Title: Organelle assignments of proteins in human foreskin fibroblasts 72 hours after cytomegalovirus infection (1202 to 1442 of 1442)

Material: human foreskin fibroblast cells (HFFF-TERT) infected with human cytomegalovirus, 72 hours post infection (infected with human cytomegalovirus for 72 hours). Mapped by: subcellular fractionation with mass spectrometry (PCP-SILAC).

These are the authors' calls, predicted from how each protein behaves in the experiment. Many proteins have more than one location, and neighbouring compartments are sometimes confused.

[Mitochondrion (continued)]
von Willebrand factor A domain-containing protein 8 (VWA8); Tryptophan--tRNA ligase, mitochondrial (WARS2); Tyrosine--tRNA ligase, mitochondrial (YARS2); Endoribonuclease YbeY (YBEY): UniProt gives nucleus; ATP-dependent zinc metalloprotease YME1L1 (YME1L1).

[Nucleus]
BAG family molecular chaperone regulator 2 (BAG2); Probable ATP-dependent RNA helicase DDX17 (DDX17); Probable ATP-dependent RNA helicase DDX5 (DDX5); ATP-dependent RNA helicase A (DHX9); DnaJ homolog subfamily A member 1 (DNAJA1); DnaJ homolog subfamily A member 2 (DNAJA2): UniProt gives membrane; DnaJ homolog subfamily B member 1 (DNAJB1); DnaJ homolog subfamily B member 6 (DNAJB6); Interferon-induced, double-stranded RNA-activated protein kinase (EIF2AK2); Eukaryotic initiation factor 4A-III (EIF4A3); Fibronectin type III domain-containing protein 3B (FNDC3B): UniProt gives membrane; RNA-binding protein FXR1 (FXR1); Heterogeneous nuclear ribonucleoproteins A2/B1 (HNRNPA2B1); Heterogeneous nuclear ribonucleoprotein A3 (HNRNPA3); Heterogeneous nuclear ribonucleoprotein F (HNRNPF); Heterogeneous nuclear ribonucleoprotein H (HNRNPH1); Heterogeneous nuclear ribonucleoprotein H3 (HNRNPH3); Heterogeneous nuclear ribonucleoprotein K (HNRNPK); Heterogeneous nuclear ribonucleoprotein L (HNRNPL); Heterogeneous nuclear ribonucleoprotein M (HNRNPM); Heterogeneous nuclear ribonucleoprotein U (HNRNPU); Heat shock protein beta-8 (HSPB8).
Matrin-3 (MATR3); DNA replication licensing factor MCM2 (MCM2); Nestin (NES); Bifunctional 3'-phosphoadenosine 5'-phosphosulfate synthase 2 (PAPSS2); Peptidyl-prolyl cis-trans isomerase G (PPIG); DNA-dependent protein kinase catalytic subunit (PRKDC); Pre-mRNA-processing factor 19 (PRPF19); Large ribosomal subunit protein eL14 (RPL14): UniProt gives cytoplasm; Large ribosomal subunit protein eL21 (RPL21): UniProt gives cytoplasm and cytosol; Large ribosomal subunit protein uL3 (RPL3); Large ribosomal subunit protein eL43 (RPL37A): UniProt gives cytoplasm; Small ribosomal subunit protein uS9 (RPS16); Small ribosomal subunit protein uS13 (RPS18): UniProt gives cytoplasm; Small ribosomal subunit protein eS26 (RPS26): UniProt gives cytoplasm and cytosol; Small ribosomal subunit protein uS3 (RPS3); Serine/arginine-rich splicing factor 9 (SRSF9); TAR DNA-binding protein 43 (TARDBP); Transcription intermediary factor 1-beta (TRIM28); X-ray repair cross-complementing protein 6 (XRCC6).

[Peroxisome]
ATP-binding cassette sub-family D member 1 (ABCD1); ATP-binding cassette sub-family D member 3 (ABCD3); 3-ketoacyl-CoA thiolase, peroxisomal (ACAA1); Acyl-CoA dehydrogenase family member 11 (ACAD11); Acyl-coenzyme A thioesterase 8 (ACOT8); Peroxisomal acyl-coenzyme A oxidase 1 (ACOX1); Peroxisomal acyl-coenzyme A oxidase 3 (ACOX3); Low molecular weight phosphotyrosine protein phosphatase (ACP1): UniProt gives cytoplasm; Alkyldihydroxyacetonephosphate synthase, peroxisomal (AGPS); Catalase (CAT); Peroxisomal carnitine O-octanoyltransferase (CROT); Peroxisomal 2,4-dienoyl-CoA reductase [(3E)-enoyl-CoA-producing] (DECR2); Dehydrogenase/reductase SDR family member 4 (DHRS4); Peroxisomal bifunctional enzyme (EHHADH); Fibulin-1 (FBLN1): UniProt gives secreted and extracellular space; Dihydroxyacetone phosphate acyltransferase (GNPAT); Peroxisomal multifunctional enzyme type 2 (HSD17B4); Lon protease homolog 2, peroxisomal (LONP2); Platelet-activating factor acetylhydrolase 2, cytoplasmic (PAFAH2): UniProt gives cytoplasm and membrane; Peroxisomal membrane protein 11B (PEX11B); Peroxisomal membrane protein PEX13 (PEX13); Peroxisomal membrane protein PEX14 (PEX14); Peroxisomal biogenesis factor 3 (PEX3); Large ribosomal subunit protein eL18 (RPL18): UniProt gives cytoplasm and cytosol; Sterol carrier protein 2 (SCP2); DNA topoisomerase 2-alpha (TOP2A): UniProt gives cytoplasm and nucleus.

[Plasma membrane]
Multidrug resistance-associated protein 1 (ABCC1); ATP-binding cassette sub-family C member 4 (ABCC4); Adenosine deaminase (ADA); Disintegrin and metalloproteinase domain-containing protein 9 (ADAM9); Adhesion G protein-coupled receptor E5 (ADGRE5); CD166 antigen (ALCAM); Aminopeptidase N (ANPEP); Anthrax toxin receptor 2 (ANTXR2).
AP-2 complex subunit alpha-2 (AP2A2); Gamma-secretase subunit APH-1A (APH1A): UniProt gives endoplasmic reticulum and Golgi; Sodium/potassium-transporting ATPase subunit alpha-1 (ATP1A1); Sodium/potassium-transporting ATPase subunit beta-1 (ATP1B1); Sodium/potassium-transporting ATPase subunit beta-3 (ATP1B3); Plasma membrane calcium-transporting ATPase 1 (ATP2B1); Plasma membrane calcium-transporting ATPase 4 (ATP2B4); V-type proton ATPase subunit B, brain isoform (ATP6V1B2).
V-type proton ATPase subunit C 1 (ATP6V1C1): UniProt gives cytoplasmic vesicle and secretory vesicle; V-type proton ATPase subunit E 1 (ATP6V1E1); V-type proton ATPase subunit G 1 (ATP6V1G1); Beta-2-microglobulin (B2M); Brain acid soluble protein 1 (BASP1); Basal cell adhesion molecule (BCAM); ADP-ribosyl cyclase/cyclic ADP-ribose hydrolase 2 (BST1); Butyrophilin subfamily 2 member A1 (BTN2A1).
Voltage-dependent calcium channel subunit alpha-2/delta-1 (CACNA2D1); Cell adhesion molecule 1 (CADM1); Calcium homeostasis modulator protein 5 (CALHM5); Calpain-5 (CAPN5); F-actin-capping protein subunit alpha-2 (CAPZA2); Caveolin-1 (CAV1); Caveolae-associated protein 1 (CAVIN1); Caveolae-associated protein 2 (CAVIN2): UniProt gives cytoplasm and cytosol.
CD109 antigen (CD109); CD151 antigen (CD151); CD276 antigen (CD276); Leukocyte surface antigen CD47 (CD47); Complement decay-accelerating factor (CD55); Lymphocyte function-associated antigen 3 (CD58); CD81 antigen (CD81); CD9 antigen (CD9).
Cell division control protein 42 homolog (CDC42); CUB domain-containing protein 1 (CDCP1); Clathrin light chain A (CLTA): UniProt gives cytoplasmic vesicle membrane and membrane; Clathrin heavy chain 1 (CLTC): UniProt gives cytoplasmic vesicle membrane and membrane; Cytosolic non-specific dipeptidase (CNDP2): UniProt gives cytoplasm; Catenin alpha-1 (CTNNA1); Catenin beta-1 (CTNNB1); Plasma membrane ascorbate-dependent reductase CYBRD1 (CYBRD1).
Dystroglycan 1 (DAG1); Disks large homolog 1 (DLG1); DnaJ homolog subfamily C member 5 (DNAJC5); Dipeptidyl peptidase 4 (DPP4); Endoglin (ENG); Ectonucleotide pyrophosphatase/phosphodiesterase family member 1 (ENPP1); Band 4.1-like protein 5 (EPB41L5); Ephrin type-A receptor 2 (EPHA2).
Tissue factor (F3); Protein FAM234A (FAM234A); Prolyl endopeptidase FAP (FAP); Tumor necrosis factor receptor superfamily member 6 (FAS); Filamin-A (FLNA): UniProt gives cytoplasm and cell cortex; Flotillin-1 (FLOT1); Flotillin-2 (FLOT2); Guanine nucleotide-binding protein subunit alpha-11 (GNA11).
Guanine nucleotide-binding protein subunit alpha-13 (GNA13); Guanine nucleotide-binding protein G(i) subunit alpha-1 (GNAI1); Guanine nucleotide-binding protein G(i) subunit alpha-2 (GNAI2); Guanine nucleotide-binding protein G(i) subunit alpha-3 (GNAI3); Guanine nucleotide-binding protein G(q) subunit alpha (GNAQ); Guanine nucleotide-binding protein G(s) subunit alpha isoforms short (GNAS); Guanine nucleotide-binding protein G(I)/G(S)/G(T) subunit beta-2 (GNB2); Guanine nucleotide-binding protein subunit beta-4 (GNB4).
Guanine nucleotide-binding protein G(I)/G(S)/G(O) subunit gamma-12 (GNG12); Guanine nucleotide-binding protein G(I)/G(S)/G(O) subunit gamma-5 (GNG5); Golgin subfamily A member 7 (GOLGA7): UniProt gives Golgi; Aspartate aminotransferase, cytoplasmic (GOT1): UniProt gives cytoplasm; Hepatocyte growth factor-regulated tyrosine kinase substrate (HGS): UniProt gives cytoplasm and early endosome membrane; HLA class I histocompatibility antigen, B alpha chain (HLA-B); Heat shock cognate 71 kDa protein (HSPA8); Intercellular adhesion molecule 1 (ICAM1).
Integrin alpha-1 (ITGA1); Integrin alpha-2 (ITGA2); Integrin alpha-3 (ITGA3); Integrin alpha-5 (ITGA5); Integrin alpha-V (ITGAV); Integrin beta-1 (ITGB1); Integrin beta-5 (ITGB5); Integrin beta-6 (ITGB6).
GTPase KRas (KRAS); L-lactate dehydrogenase A chain (LDHA): UniProt gives cytoplasm; Galectin-3 (LGALS3); Galectin-8 (LGALS8): UniProt gives cytoplasmic vesicle and cytoplasm; Lysophosphatidic acid receptor 1 (LPAR1); MTOR-associated protein MEAK7 (MEAK7); Neprilysin (MME); MOB kinase activator 1A (MOB1A).
Myelin protein zero-like protein 1 (MPZL1); Myoferlin (MYOF); Gamma-soluble NSF attachment protein (NAPG); Nucleolin (NCL): UniProt gives nucleus and nucleolus; Ubiquitin-like protein NEDD8 (NEDD8): UniProt gives nucleus; Merlin (NF2): UniProt gives cell projection and filopodium membrane; Na(+)/H(+) exchange regulatory cofactor NHE-RF2 (NHERF2); Neuroplastin (NPTN).
5'-nucleotidase (NT5E); Overexpressed in colon carcinoma 1 protein (OCC1); Protein PALS2 (PALS2); Programmed cell death 6-interacting protein (PDCD6IP); Phosphatidylinositol-binding clathrin assembly protein (PICALM); Urokinase plasminogen activator surface receptor (PLAUR); Phospholipid phosphatase 1 (PLPP1); Phospholipid phosphatase 3 (PLPP3).
Phospholipid scramblase 1 (PLSCR1); Plexin-B2 (PLXNB2); Podocalyxin (PODXL); Major prion protein (PRNP); Proteasome subunit beta type-7 (PSMB7): UniProt gives cytoplasm and nucleus; Inactive tyrosine-protein kinase 7 (PTK7); Parathymosin (PTMS); Poliovirus receptor (PVR).
Ras-related protein Rab-18 (RAB18); Ras-related protein Rab-1B (RAB1B): UniProt gives cytoplasm and membrane; Ras-related protein Rab-35 (RAB35); Ras-related C3 botulinum toxin substrate 1 (RAC1); Ras-related protein Ral-A (RALA); Ras-related protein Ral-B (RALB); Ras-related protein Rap-1A (RAP1A); Ras-related protein Rap-1b (RAP1B).
Reversion-inducing cysteine-rich protein with Kazal motifs (RECK); Receptor expression-enhancing protein 5 (REEP5): UniProt gives endoplasmic reticulum and sarcoplasmic reticulum membrane; Raftlin (RFTN1); Regulator of G-protein signaling 19 (RGS19); Transforming protein RhoA (RHOA); Protein XRP2 (RP2); Ribosome-binding protein 1 (RRBP1): UniProt gives endoplasmic reticulum; Protein S100-A13 (S100A13).
Secretory carrier-associated membrane protein 2 (SCAMP2): UniProt gives Golgi and recycling endosome membrane; Semaphorin-7A (SEMA7A); Septin-11 (SEPTIN11): UniProt gives cytoplasm and cytoskeleton; Septin-2 (SEPTIN2): UniProt gives cytoplasm and cytoskeleton; Septin-7 (SEPTIN7): UniProt gives cytoplasm and chromosome; S-phase kinase-associated protein 1 (SKP1); Solute carrier family 12 member 7 (SLC12A7); Monocarboxylate transporter 1 (SLC16A1).
Monocarboxylate transporter 4 (SLC16A3); Neutral amino acid transporter A (SLC1A4); Sodium-dependent phosphate transporter 1 (SLC20A1); Solute carrier family 2, facilitated glucose transporter member 1 (SLC2A1); Proton-coupled zinc antiporter SLC30A1 (SLC30A1); Amino acid transporter heavy chain SLC3A2 (SLC3A2); Solute carrier family 41 member 3 (SLC41A3): UniProt gives mitochondrion; Anion exchange protein 2 (SLC4A2).
High affinity cationic amino acid transporter 1 (SLC7A1); Sodium/hydrogen exchanger 1 (SLC9A1); Synaptosomal-associated protein 23 (SNAP23); Beta-2-syntrophin (SNTB2); Syntaxin-3 (STX3); Syntaxin-4 (STX4); Syntaxin-binding protein 3 (STXBP3); Testis-expressed protein 264 (TEX264): UniProt gives endoplasmic reticulum and cytoplasmic vesicle.
Thy-1 membrane glycoprotein (THY1); Transmembrane protein 119 (TMEM119); Trophoblast glycoprotein (TPBG); Thioredoxin (TXN); Ubiquitin-conjugating enzyme E2 G2 (UBE2G2): UniProt gives endoplasmic reticulum and lipid droplet; Ubiquitin-conjugating enzyme E2 L3 (UBE2L3): UniProt gives nucleus and cytoplasm; Utrophin (UTRN); Vesicle-associated membrane protein 5 (VAMP5).
Synaptobrevin homolog YKT6 (YKT6): UniProt gives cytoplasm and cytosol.